**Proteins in membrane-enriched fractions of human H69AR small cell lung cancer cells (rows 1–414 of 828)**

H69AR is a multidrug-resistant derivative of the small cell lung cancer line NCI-H69, selected with doxorubicin. Small cell lung cancer is a high-grade neuroendocrine carcinoma. Membrane proteins were extracted with a commercial kit that removes cytosol before solubilising membranes, giving a crude membrane-enriched fraction that still carries cytoskeletal and some RNA-binding proteins.

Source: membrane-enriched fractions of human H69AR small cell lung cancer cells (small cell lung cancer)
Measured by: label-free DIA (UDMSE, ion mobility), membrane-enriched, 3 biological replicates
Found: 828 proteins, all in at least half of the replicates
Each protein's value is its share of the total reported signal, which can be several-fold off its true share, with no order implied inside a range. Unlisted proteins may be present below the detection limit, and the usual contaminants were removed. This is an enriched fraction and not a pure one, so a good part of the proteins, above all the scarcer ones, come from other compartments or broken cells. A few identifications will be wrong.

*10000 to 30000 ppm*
symbol	protein name	known location
ABCC1	Multidrug resistance-associated protein 1	cell membrane and basolateral cell membrane
ACTA2	Actin, aortic smooth muscle	cytoplasm and cytoskeleton
ACTB	Actin, cytoplasmic 1	cytoplasm and cytoskeleton
ACTG1	Actin, cytoplasmic 2	cytoplasm and cytoskeleton
ENO1	Alpha-enolase	cytoplasm and cell membrane
FLNA	Filamin-A	cytoplasm and cell cortex
HSP90AA1	Heat shock protein HSP 90-alpha	nucleus and cytoplasm
HSP90AB1	Heat shock protein HSP 90-beta	cytoplasm and melanosome
HSPA8	Heat shock cognate 71 kDa protein	cytoplasm and melanosome
TUBA1A	Tubulin alpha-1A chain	cytoplasm and cytoskeleton
TUBA1B	Tubulin alpha-1B chain	cytoplasm and cytoskeleton
TUBA1C	Tubulin alpha chain	
TUBA3D	Tubulin alpha-3D chain	cytoplasm and cytoskeleton
TUBB	Tubulin beta chain	cytoplasm and cytoskeleton
VIM	Vimentin	cytoplasm and cytoskeleton

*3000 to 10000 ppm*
symbol	protein	known location
ACTBL2	Beta-actin-like protein 2	cytoplasm and cytoskeleton
ACTN1	Alpha-actinin-1	cytoplasm and cytoskeleton
ACTN4	Alpha-actinin-4	nucleus and cytoplasm
ANXA2	Annexin A2	secreted and extracellular space
ANXA2P2	Putative annexin A2-like protein	secreted and extracellular space
ATP5F1B	ATP synthase F(1) complex subunit beta, mitochondrial	mitochondrion
CANX	Calnexin	endoplasmic reticulum and mitochondrion
CKB	Creatine kinase B-type	cytoplasm and cytosol
CLTC	Clathrin heavy chain 1	cytoplasmic vesicle membrane and membrane
EEF1A1P5	Putative elongation factor 1-alpha-like 3	cytoplasm
EIF4A1	Eukaryotic initiation factor 4A-I	cytoplasm and perinuclear region
ENO3	Beta-enolase	cytoplasm
FASN	Fatty acid synthase	
GAPDH	Glyceraldehyde-3-phosphate dehydrogenase	cytoplasm and cytosol
GSTP1	Glutathione S-transferase P	cytoplasm and mitochondrion
HNRNPA1	Heterogeneous nuclear ribonucleoprotein A1	
HNRNPA1L2	Heterogeneous nuclear ribonucleoprotein A1-like 2	nucleus and cytoplasm
HNRNPA2B1	Heterogeneous nuclear ribonucleoproteins A2/B1	nucleus and nucleoplasm
HNRNPC	Heterogeneous nuclear ribonucleoproteins C1/C2	
HNRNPH1	Heterogeneous nuclear ribonucleoprotein H	
HNRNPK	Heterogeneous nuclear ribonucleoprotein K	cytoplasm and nucleus
HNRNPU	Heterogeneous nuclear ribonucleoprotein U	
HSP90AA2P	Heat shock protein HSP 90-alpha A2	cytoplasm
HSP90AB2P	Putative heat shock protein HSP 90-beta 2	cytoplasm
HSP90AB3P	Putative heat shock protein HSP 90-beta-3	cytoplasm
HSP90B1	Endoplasmin	endoplasmic reticulum and sarcoplasmic reticulum lumen
HSPA1A	Heat shock 70 kDa protein 1A	cytoplasm and nucleus
HSPA1B	Heat shock 70 kDa protein 1B	
HSPA1L	Heat shock 70 kDa protein 1-like	
HSPA2	Heat shock-related 70 kDa protein 2	cytoplasm and cytoskeleton
HSPA5	Endoplasmic reticulum chaperone BiP	endoplasmic reticulum and melanosome
MYH9	Myosin-9	cytoplasm and cytoskeleton
NCL	Nucleolin	nucleus and nucleolus
PDIA6	Protein disulfide-isomerase A6	endoplasmic reticulum and cell membrane
PKM	Pyruvate kinase PKM	cytoplasm and nucleus
POTEE	POTE ankyrin domain family member E	
POTEF	POTE ankyrin domain family member F	cytoplasm and cell cortex
POTEI	POTE ankyrin domain family member I	
POTEKP	Putative beta-actin-like protein 3	cytoplasm and cytoskeleton
PPIA	Peptidyl-prolyl cis-trans isomerase A	cytoplasm and secreted
TFRC	Transferrin receptor (P90_ CD71)_ isoform CRA_c	
TPI1	Triosephosphate isomerase	cytoplasm
TRAP1	Heat shock protein 75 kDa, mitochondrial	mitochondrion
TUBA3E	Tubulin alpha-3E chain	cytoplasm and cytoskeleton
TUBA4A	Tubulin alpha-4A chain	cytoplasm and cytoskeleton
TUBA8	Tubulin alpha-8 chain	cytoplasm and cytoskeleton
TUBB2A	Tubulin beta-2A chain	cytoplasm and cytoskeleton
TUBB2B	Tubulin beta-2B chain	cytoplasm and cytoskeleton
TUBB3	Tubulin beta-3 chain	cytoplasm and cytoskeleton
TUBB4A	Tubulin beta-4A chain	cytoplasm and cytoskeleton
TUBB4B	Tubulin beta-4B chain	cytoplasm and cytoskeleton
TUBB6	Tubulin beta-6 chain	cytoplasm and cytoskeleton
UBA1	Ubiquitin-like modifier-activating enzyme 1	cytoplasm and mitochondrion
YWHAE	14-3-3 protein epsilon	nucleus and cytoplasm
YWHAG	14-3-3 protein gamma	cytoplasm and cytosol
YWHAQ	14-3-3 protein theta	cytoplasm
YWHAZ	14-3-3 protein zeta/delta	cytoplasm and melanosome

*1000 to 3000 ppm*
gene	description	known location
ACTN2	Alpha-actinin-2	cytoplasm and myofibril
ALDOA	Fructose-bisphosphate aldolase A	cytoplasm and myofibril
ARF1	ADP-ribosylation factor 1	Golgi and synapse
ARF3	ADP-ribosylation factor 3	Golgi and cytoplasm
ATP1A1	Sodium/potassium-transporting ATPase subunit alpha-1	cell membrane and basolateral cell membrane
ATP2A2	Sarcoplasmic/endoplasmic reticulum calcium ATPase 2	endoplasmic reticulum and sarcoplasmic reticulum membrane
ATP5F1A	ATP synthase F(1) complex subunit alpha, mitochondrial	mitochondrion and cell membrane
BSG	Basigin	
CALR	Calreticulin	endoplasmic reticulum and cytoplasm
CAP1	Adenylyl cyclase-associated protein 1	cell membrane
CFL1	Cofilin-1	nucleus and cytoplasm
CKAP4	Cytoskeleton-associated protein 4	endoplasmic reticulum and cell membrane
CLTCL1	Clathrin heavy chain 2	cytoplasmic vesicle membrane and membrane
COPA	Coatomer subunit alpha	cytoplasm and Golgi
DDX17	Probable ATP-dependent RNA helicase DDX17	
DDX39A	ATP-dependent RNA helicase DDX39A	nucleus and cytoplasm
DDX39B	Spliceosome RNA helicase DDX39B	nucleus and cytoplasm
DDX3X	ATP-dependent RNA helicase DDX3X	cell membrane and nucleus
DDX5	Probable ATP-dependent RNA helicase DDX5	
DHX9	ATP-dependent RNA helicase A	nucleus and nucleoplasm
DST	Dystonin	cytoplasm and cytoskeleton
DYNC1H1	Cytoplasmic dynein 1 heavy chain 1	cytoplasm and cytoskeleton
EEF1A1	Elongation factor 1-alpha 1	cytoplasm and nucleus
EEF1A2	Elongation factor 1-alpha	
EEF2	Elongation factor 2	cytoplasm and nucleus
EIF4A2	Eukaryotic initiation factor 4A-II	
ENO2	Gamma-enolase	
FLNB	Filamin-B	cytoplasm and cell cortex
GNAI1	Guanine nucleotide-binding protein G(i) subunit alpha-1	nucleus and cytoplasm
GNAI2	Guanine nucleotide-binding protein G(i) subunit alpha-2	cytoplasm and cytoskeleton
GPI	Glucose-6-phosphate isomerase	
HDLBP	High density lipoprotein binding protein (Vigilin)_ isoform CRA_a	
HNRNPA1L3	Heterogeneous nuclear ribonucleoprotein A1-like 3	
HNRNPA3	Heterogeneous nuclear ribonucleoprotein A3	nucleus
HNRNPAB	Heterogeneous nuclear ribonucleoprotein A/B	
HNRNPCL1	Heterogeneous nuclear ribonucleoprotein C-like 1	nucleus
HNRNPCL2	Heterogeneous nuclear ribonucleoprotein C-like 2	
HNRNPCL3	Heterogeneous nuclear ribonucleoprotein C-like 3	nucleus
HNRNPD	Heterogeneous nuclear ribonucleoprotein D0	
HNRNPF	Heterogeneous nuclear ribonucleoprotein F	nucleus and nucleoplasm
HNRNPH2	Heterogeneous nuclear ribonucleoprotein H2	nucleus and nucleoplasm
HNRNPL	Heterogeneous nuclear ribonucleoprotein L	nucleus and nucleoplasm
HNRNPM	Heterogeneous nuclear ribonucleoprotein M	nucleus and nucleolus
HNRNPR	Heterogeneous nuclear ribonucleoprotein R	nucleus and microsome
HSP90AA4P	Putative heat shock protein HSP 90-alpha A4	cytoplasm
HSP90AA5P	Putative heat shock protein HSP 90-alpha A5	cytoplasm
HSP90AB4P	Putative heat shock protein HSP 90-beta 4	cytoplasm
HSPA6	Heat shock 70 kDa protein 6	
HSPA7	Putative heat shock 70 kDa protein 7	
HSPA9	Stress-70 protein, mitochondrial	mitochondrion and nucleus
HSPD1	60 kDa heat shock protein, mitochondrial	mitochondrion
ILF3	Interleukin enhancer-binding factor 3	nucleus and nucleolus
IPO5	Importin-5	
KPNB1	Importin subunit beta-1	cytoplasm and nucleus
LDHA	L-lactate dehydrogenase A chain	cytoplasm
LDHB	L-lactate dehydrogenase B chain	cytoplasm and mitochondrion
LRPPRC	Leucine-rich PPR motif-containing protein, mitochondrial	mitochondrion and nucleus
MATR3	Matrin-3	nucleus
MDH2	Malate dehydrogenase, mitochondrial	mitochondrion
MYH10	Myosin-10	cell projection and lamellipodium
NME1	Nucleoside diphosphate kinase A	cytoplasm and nucleus
NME2	Nucleoside diphosphate kinase B	cytoplasm and cell projection
NPM1	Nucleophosmin	nucleus and nucleolus
P4HB	Protein disulfide-isomerase	endoplasmic reticulum and melanosome
PABPC1	Polyadenylate-binding protein	
PDIA3	Protein disulfide-isomerase A3	endoplasmic reticulum and melanosome
PDIA4	Protein disulfide-isomerase A4	endoplasmic reticulum and melanosome
PFN1	Profilin-1	cytoplasm and cytoskeleton
PGK1	Phosphoglycerate kinase 1	cytoplasm and cytosol
PGRMC1	Membrane-associated progesterone receptor component 1	microsome membrane and smooth endoplasmic reticulum membrane
PHGDH	D-3-phosphoglycerate dehydrogenase	
POTEJ	POTE ankyrin domain family member J	
PRDX1	Peroxiredoxin-1	cytoplasm and melanosome
PRKDC	DNA-dependent protein kinase catalytic subunit	nucleus and nucleolus
RAB10	Ras-related protein Rab-10	cytoplasmic vesicle membrane and Golgi
RAB1A	Ras-related protein Rab-1A	Golgi and endoplasmic reticulum
RAB1B	Ras-related protein Rab-1B	cytoplasm and membrane
RAB1C	Putative Ras-related protein Rab-1C	membrane and cytoplasm
RAB6A	Ras-related protein Rab-6A	Golgi and cytoplasmic vesicle
RAB7A	Ras-related protein Rab-7a	cytoplasmic vesicle and phagosome membrane
RACK1	Small ribosomal subunit protein RACK1	cell membrane and cytoplasm
RAN	GTP-binding nuclear protein Ran	
RPL18	Large ribosomal subunit protein eL18	cytoplasm and cytosol
RPS3	Small ribosomal subunit protein uS3	cytoplasm and nucleus
RPS6	40S ribosomal protein S6	
RPS8	40S ribosomal protein S8	
RPSA	40S ribosomal protein SA	
RYR3	Ryanodine receptor 3	sarcoplasmic reticulum membrane
SF3B3	Splicing factor 3B subunit 3	nucleus
SFN	14-3-3 protein sigma	cytoplasm and nucleus
SLC3A2	4F2 cell-surface antigen heavy chain	
SYNCRIP	Heterogeneous nuclear ribonucleoprotein Q	cytoplasm and microsome
TAGLN2	Transgelin-2	
TRIM28	Transcription intermediary factor 1-beta	nucleus
TUBA4B	Tubulin-like protein alpha-4B	cytoplasm and cytoskeleton
TUBB1	Tubulin beta-1 chain	cytoplasm and cytoskeleton
TUBB8	Tubulin beta-8 chain	cytoplasm and cytoskeleton
TUBB8B	Tubulin beta 8B	cytoplasm and cytoskeleton
UBA52	Ubiquitin-ribosomal protein eL40 fusion protein	cytoplasm and nucleus
UBB	Polyubiquitin-B	cytoplasm and nucleus
UBC	Polyubiquitin-C	
VCL	Vinculin	cell membrane and cell junction
VCP	Transitional endoplasmic reticulum ATPase	cytoplasm and cytosol
VDAC1	Non-selective voltage-gated ion channel VDAC1	mitochondrion and cell membrane
YWHAB	14-3-3 protein beta/alpha	cytoplasm and melanosome
YWHAH	14-3-3 protein eta	

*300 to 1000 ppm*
gene name	protein name	known location
A0A2R8Y422	Uncharacterized protein	
A0A2R8YEY8	Sodium/potassium-transporting ATPase subunit alpha	
AHCY	Adenosylhomocysteinase	cytoplasm and melanosome
AIFM1	Apoptosis-inducing factor 1, mitochondrial	mitochondrion and cytoplasm
AKAP9	A-kinase anchor protein 9	Golgi and cytoplasm
ANXA1	Annexin A1	nucleus and cytoplasm
AP1B1	AP-1 complex subunit beta-1	Golgi and cytoplasmic vesicle
AP2B1	AP complex subunit beta	
APMAP	Adipocyte plasma membrane-associated protein	membrane
ARF4	ADP-ribosylation factor 4	Golgi and membrane
ARHGDIA	Rho GDP-dissociation inhibitor 1	
ASPM	Abnormal spindle-like microcephaly-associated protein	cytoplasm and cytoskeleton
ATP1A3	Sodium/potassium-transporting ATPase subunit alpha-3	
ATP2A1	Sarcoplasmic/endoplasmic reticulum calcium ATPase 1	endoplasmic reticulum and sarcoplasmic reticulum membrane
ATP2B1	Calcium-transporting ATPase	
ATP2B3	Plasma membrane calcium-transporting ATPase 3	cell membrane and presynaptic cell membrane
BLTP1	Bridge-like lipid transfer protein family member 1	cell membrane and endoplasmic reticulum
C1QBP	Complement component 1 Q subcomponent-binding protein, mitochondrial	mitochondrion and nucleus
CAD	CAD protein	
CAPZB	F-actin-capping protein subunit beta	cytoplasm and cytoskeleton
CBX1	Chromobox protein homolog 1	
CBX3	Chromobox protein homolog 3	nucleus
CCT2	T-complex protein 1 subunit beta	
CCT4	T-complex protein 1 subunit delta	cytoplasm and melanosome
CCT7	T-complex protein 1 subunit eta	cytoplasm
CCT8	T-complex protein 1 subunit theta	cytoplasm and cytoskeleton
CENPF	Centromere protein F	cytoplasm and perinuclear region
CFL2	Cofilin-2	nucleus and cytoplasm
CHD6	Chromodomain-helicase-DNA-binding protein 6	nucleus and nucleoplasm
CHD7	Chromodomain-helicase-DNA-binding protein 7	nucleus and nucleolus
CLIC1	Chloride intracellular channel protein 1	nucleus and cytoplasm
CNN3	Calponin	
CRMP1	Dihydropyrimidinase-related protein 1	
CSE1L	Exportin-2	cytoplasm and nucleus
CTNNA1	Catenin (Cadherin-associated protein)_ alpha 1_ 102kDa_ isoform CRA_a	
CYB5R3	NADH-cytochrome b5 reductase 3	endoplasmic reticulum and mitochondrion
DDX3Y	ATP-dependent RNA helicase DDX3Y	cytoplasm and nucleus
DES	Desmin	cytoplasm and myofibril
DNAH1	Dynein axonemal heavy chain 1	cytoplasm and cytoskeleton
DNAH2	Dynein axonemal heavy chain 2	cytoplasm and cytoskeleton
DNAH6	Dynein axonemal heavy chain 6	cytoplasm and cytoskeleton
DNAH8	Dynein axonemal heavy chain 8	cytoplasm and cytoskeleton
DPYSL2	Dihydropyrimidinase-related protein 2	
DPYSL3	Dihydropyrimidinase-related protein 3	cytoplasm and cell projection
DYNC2H1	Cytoplasmic dynein 2 heavy chain 1	cytoplasm and cytoskeleton
EEF1B2	Elongation factor 1-beta	
EEF1G	Elongation factor 1-gamma	
EFTUD2	116 kDa U5 small nuclear ribonucleoprotein component	nucleus
EIF3A	Eukaryotic translation initiation factor 3 subunit A	cytoplasm
EIF3B	Eukaryotic translation initiation factor 3 subunit B	cytoplasm and stress granule
EIF4A3	Eukaryotic initiation factor 4A-III	nucleus and cytoplasm
EIF4G1	Eukaryotic translation initiation factor 4 gamma 1	cytoplasm and nucleus
ELAVL1	ELAV-like protein 1	cytoplasm and nucleus
EPPK1	Epiplakin	cytoplasm and cytoskeleton
ERP29	Endoplasmic reticulum resident protein 29	endoplasmic reticulum and melanosome
ESYT1	Extended synaptotagmin-1	endoplasmic reticulum and cell membrane
F5H423	ADP-ribosylation factor 3	
FAT3	Protocadherin Fat 3	membrane
FDFT1	Squalene synthase	
FLNC	Filamin-C	cytoplasm and membrane
FSCN1	Fascin	cytoplasm and cytosol
FUS	RNA-binding protein FUS	
G3BP1	Ras GTPase-activating protein-binding protein 1	cytoplasm and cytosol
GALNT1	Polypeptide N-acetylgalactosaminyltransferase 1	Golgi and secreted
GCN1	Stalled ribosome sensor GCN1	cytoplasm
GDI2	Rab GDP dissociation inhibitor beta	cytoplasm and membrane
GNAI3	Guanine nucleotide-binding protein G(i) subunit alpha-3	cytoplasm and cell membrane
GNAO1	Guanine nucleotide-binding protein G(o) subunit alpha	cell membrane and membrane
GNAS	Guanine nucleotide-binding protein G(s) subunit alpha isoforms short	cell membrane
GNB1	Guanine nucleotide-binding protein G(I)/G(S)/G(T) subunit beta-1	
GNB2	Guanine nucleotide-binding protein G(I)/G(S)/G(T) subunit beta-2	cytoplasm and perinuclear region
GNB4	Guanine nucleotide-binding protein subunit beta-4	
HADHA	Trifunctional enzyme subunit alpha, mitochondrial	mitochondrion
HNRNPA0	Heterogeneous nuclear ribonucleoprotein A0	nucleus
HNRNPDL	Heterogeneous nuclear ribonucleoprotein D-like_ isoform CRA_b	
HSPA4	Heat shock 70 kDa protein 4	cytoplasm
HSPA4L	Heat shock 70 kDa protein 4L	cytoplasm and nucleus
HSPB1	Heat shock protein beta-1	cytoplasm and nucleus
HSPH1	Heat shock protein 105 kDa	cytoplasm
HYOU1	Hypoxia up-regulated protein 1	endoplasmic reticulum
ILF2	cDNA FLJ51660_ highly similar to Interleukin enhancer-binding factor 2	
IPO7	Importin-7	cytoplasm and nucleus
IPO8	Importin-8	cytoplasm and nucleus
IPO9	Importin-9	cytoplasm and nucleus
IQGAP1	Ras GTPase-activating-like protein IQGAP1	cell membrane and nucleus
ITGAV	Integrin alpha-V	cell membrane and cell junction
KHSRP	Far upstream element-binding protein 2	
LAMA1	Laminin subunit alpha-1	secreted and extracellular space
LGALS1	Galectin-1	secreted and extracellular space
LNPEP	Leucyl-cystinyl aminopeptidase	cell membrane and secreted
LSS	Lanosterol synthase	endoplasmic reticulum
M0QYT0	RRM domain-containing protein	
M0R076	Heterogeneous nuclear ribonucleoprotein L RRM domain-containing protein	
MACF1	Microtubule-actin cross-linking factor 1_ isoforms 1/2/3/5	
MAP4	Microtubule-associated protein	
MSI2	cDNA FLJ56904_ highly similar to RNA-binding protein Musashi homolog 2	
MTHFD1	C-1-tetrahydrofolate synthase_ cytoplasmic	
MYH11	Myosin-11	melanosome
MYH14	Myosin-14	
MYH4	Myosin-4	cytoplasm and myofibril
MYOF	Myoferlin	cell membrane and nucleus
NACA	Nascent polypeptide-associated complex subunit alpha	
NAP1L1	Nucleosome assembly protein 1-like 1	
NEB	Nebulin	
NEFL	Neurofilament light polypeptide	cell projection and axon
NME2P1	Putative nucleoside diphosphate kinase	
NOMO1	Nodal modulator 1	
NOMO2	BOS complex subunit NOMO2	endoplasmic reticulum
NOMO3	Nodal modulator 3	
NONO	Non-POU domain-containing octamer-binding protein	nucleus and nucleolus
NPEPPS	Aminopeptidase	
NPEPPSL1	Puromycin-sensitive aminopeptidase-like protein	
NUDC	Nuclear migration protein nudC	cytoplasm and cytoskeleton
NUP155	Nuclear pore complex protein Nup155	nucleus and nuclear pore complex
PABPC1L	Polyadenylate-binding protein 1-like	cytoplasm
PABPC3	Polyadenylate-binding protein 3	cytoplasm
PABPC4	Polyadenylate-binding protein	
PCBP1	Poly(rC)-binding protein 1	nucleus and cytoplasm
PCBP2	Poly(rC)-binding protein 2	
PCNA	Proliferating cell nuclear antigen	nucleus
PCNT	Pericentrin	cytoplasm and cytoskeleton
PCYOX1	Prenylcysteine oxidase 1	lysosome
PDCD6IP	Programmed cell death 6-interacting protein	cytoplasm and cytosol
PDZD2	PDZ domain-containing protein 2	nucleus and cytoplasm
PEBP1	Phosphatidylethanolamine-binding protein 1	cytoplasm
PGAM1	Phosphoglycerate mutase 1	
PGK2	Phosphoglycerate kinase 2	cytoplasm
PIK3C2B	Phosphatidylinositol 4-phosphate 3-kinase C2 domain-containing subunit beta	microsome and cell membrane
PIWIL4	Piwi-like protein 4	nucleus and cytoplasm
PLEC	Plectin	cytoplasm and cytoskeleton
PLIN3	Perilipin-3	lipid droplet and endosome membrane
PLS1	Plastin-1	cytoplasm and cell projection
PLS3	Plastin-3	
PNP	Purine nucleoside phosphorylase	cytoplasm
POLR2A	DNA-directed RNA polymerase II subunit RPB1	nucleus and cytoplasm
POR	NADPH--cytochrome P450 reductase	endoplasmic reticulum
PPIB	Peptidyl-prolyl cis-trans isomerase B	virion and endoplasmic reticulum
PPP2R1A	Serine/threonine-protein phosphatase 2A 65 kDa regulatory subunit A alpha isoform	cytoplasm and nucleus
PRDX2	Peroxiredoxin-2	cytoplasm
PRDX4	Peroxiredoxin-4	cytoplasm and endoplasmic reticulum
PRDX6	Peroxiredoxin-6	cytoplasm and lysosome
PRPF8	Pre-mRNA-processing-splicing factor 8	nucleus
PRPH	Peripherin	
PSMA7	Proteasome endopeptidase complex	
PSMD11	26S proteasome non-ATPase regulatory subunit 11	nucleus and cytoplasm
PSME1	Proteasome activator complex subunit 1	
PTBP1	Polypyrimidine tract-binding protein 1	
PYGL	Glycogen phosphorylase, liver form	cytoplasm and cytosol
RAB11A	Ras-related protein Rab-11A	
RAB11B	Ras-related protein Rab-11B	recycling endosome membrane and cytoplasmic vesicle
RAB14	Ras-related protein Rab-14	
RAB2A	Ras-related protein Rab-2A	endoplasmic reticulum and melanosome
RAB2B	Ras-related protein Rab-2B	cell membrane and endoplasmic reticulum
RAB35	Ras-related protein Rab-35	
RAB3A	Ras-related protein Rab-3A	cytoplasm and cytosol
RAB3B	Ras-related protein Rab-3B	cell membrane and Golgi
RAB3C	Ras-related protein Rab-3C	cell membrane
RAB4A	Ras-related protein Rab-4A	membrane and cytoplasm
RAB4B	HCG1995540_ isoform CRA_b	
RAB5A	Ras-related protein Rab-5A	cell membrane and early endosome membrane
RAB5C	Ras-related protein Rab-5C	cell membrane and early endosome membrane
RAB6B	Ras-related protein Rab-6B	Golgi and endoplasmic reticulum
RAB8A	Ras-related protein Rab-8A	cell membrane and Golgi
RAB8B	Ras-related protein Rab-8B	
RANBP2	E3 SUMO-protein ligase RanBP2	nucleus and nuclear pore complex
RBBP4	Histone-binding protein RBBP4	
RBBP7	Histone-binding protein RBBP7	
RBMX	RNA-binding motif protein, X chromosome	nucleus
RBMXL1	RNA-binding motif protein_ X-linked-like-1	
RNF213	E3 ubiquitin-protein ligase RNF213	cytoplasm and cytosol
RNH1	Ribonuclease inhibitor	cytoplasm and nucleus
ROCK2	Rho-associated protein kinase 2	cytoplasm and cell membrane
RPL10	60S ribosomal protein L10	
RPL11	60S ribosomal protein L11	
RPL12	Large ribosomal subunit protein uL11	cytoplasm
RPL13	Large ribosomal subunit protein eL13	cytoplasm
RPL15	Ribosomal protein L15	
RPL19	Ribosomal protein L19	
RPL23	60S ribosomal protein L23	
RPL4	Large ribosomal subunit protein uL4	cytoplasm
RPL7	Large ribosomal subunit protein uL30	cytoplasm
RPL7A	Large ribosomal subunit protein eL8	cytoplasm
RPLP0	60S acidic ribosomal protein P0	
RPLP0P6	Putative ribosomal protein uL10-like	
RPS14	40S ribosomal protein S14	
RPS16	Small ribosomal subunit protein uS9	cytoplasm and nucleus
RPS19	Small ribosomal subunit protein eS19	cytoplasm and nucleus
RPS2	Small ribosomal subunit protein uS5	cytoplasm and nucleus
RPS24	40S ribosomal protein S24	
RPS4X	Small ribosomal subunit protein eS4, X isoform	cytoplasm and nucleus
RTN3	Reticulon-3	endoplasmic reticulum and Golgi
SDHB	Succinate dehydrogenase [ubiquinone] iron-sulfur subunit, mitochondrial	mitochondrion
SEC22B	Vesicle-trafficking protein SEC22b	
SERPINH1	Serpin H1	endoplasmic reticulum
SETX	Probable helicase senataxin	nucleus and nucleoplasm
SFPQ	Splicing factor, proline- and glutamine-rich	nucleus and cytoplasm
SHMT2	Serine hydroxymethyltransferase, mitochondrial	mitochondrion and cytoplasm
SLC12A2	Solute carrier family 12 member 2	basolateral cell membrane
SLC25A31	ADP/ATP translocase 4	mitochondrion and membrane
SLC25A4	ADP/ATP translocase 1	
SLC25A5	ADP/ATP translocase 2	mitochondrion and membrane
SLC25A6	ADP/ATP translocase 3	mitochondrion and membrane
SND1	Staphylococcal nuclease domain-containing protein 1	cytoplasm and nucleus
SNRNP200	U5 small nuclear ribonucleoprotein 200 kDa helicase	nucleus
SPTBN1	Spectrin beta chain, non-erythrocytic 1	cytoplasm and cytoskeleton
SPTBN2	Spectrin beta chain, non-erythrocytic 2	cytoplasm and cytoskeleton
SPTBN4	Spectrin beta chain, non-erythrocytic 4	cytoplasm and cytoskeleton
SRSF3	Serine/arginine-rich splicing factor 3	nucleus and cytoplasm
SRSF7	Serine/arginine-rich-splicing factor 7	
SSR4	Translocon-associated protein subunit delta	endoplasmic reticulum
ST13P4	Putative protein FAM10A4	cytoplasm
STIP1	Stress-induced-phosphoprotein 1	cytoplasm and nucleus
TARS1	Threonine--tRNA ligase 1, cytoplasmic	cytoplasm
TKT	Transketolase	
TLN1	Talin-1	cell projection and ruffle membrane
TMED10	Transmembrane emp24 domain-containing protein 10	endoplasmic reticulum and Golgi
TPR	Nucleoprotein TPR	nucleus and nuclear pore complex
TRIO	Triple functional domain protein	cytoplasm and cell projection
TUBAL3	Tubulin alpha chain-like 3	cytoplasm and cytoskeleton
UBA6	Ubiquitin-like modifier-activating enzyme 6	
UBE2K	Ubiquitin-conjugating enzyme E2 K	cytoplasm
UBE2N	Ubiquitin-conjugating enzyme E2 N	
UBQLN4	Ubiquilin-4	nucleus and cytoplasm
USH2A	Usherin	cell projection and stereocilium membrane
VARS	Valine--tRNA ligase	
VARS1	Valine--tRNA ligase	
VDAC2	Voltage-dependent anion-selective channel protein 2	
VPS35	Vacuolar protein sorting-associated protein 35	cytoplasm and membrane
WDR87	WD repeat-containing protein 87	
XPO1	Exportin-1	cytoplasm and nucleus
XPO5	Exportin-5	nucleus and cytoplasm
XRCC5	X-ray repair cross-complementing protein 5	nucleus and nucleolus
XRCC6	X-ray repair cross-complementing protein 6	nucleus and chromosome
YBX1	Y-box-binding protein 1	cytoplasm and nucleus
YBX2	Y-box-binding protein 2	cytoplasm and nucleus
YBX3	Y-box-binding protein 3	cytoplasm and nucleus

Multidrug resistance-associated protein 1 (ABCC1), the efflux pump behind this line's drug resistance, ranks among the most abundant proteins, as does the transferrin receptor CD71, which rapidly growing tumour cells use for iron uptake. Creatine kinase B and beta-III tubulin fit a neuroendocrine background. Heterogeneous nuclear ribonucleoproteins and nucleolin are also prominent, showing that the membrane fraction is not pure.